Title: Gallus gallus SYNM (IF rod domain-containing protein) [F1NJM8]

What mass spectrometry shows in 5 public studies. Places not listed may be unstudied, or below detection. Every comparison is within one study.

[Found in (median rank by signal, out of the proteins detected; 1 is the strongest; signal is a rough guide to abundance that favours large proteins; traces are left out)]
bursa of Fabricius (Gallus gallus with Reticuloendotheliosis virus) [no. 550 of 5600 (1 study)]
embryonic fibroblasts [no. 580 of 2300 (1 study)]
breast muscle [no. 560 of 840 (2 studies, 220 to 890)]

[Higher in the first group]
chondrogenic micromass cultures from chicken embryonic limb bud chondroprogenitor cells | day 15 vs day 1 of chondrogenic culture | quantified only in Day 15 (n=3)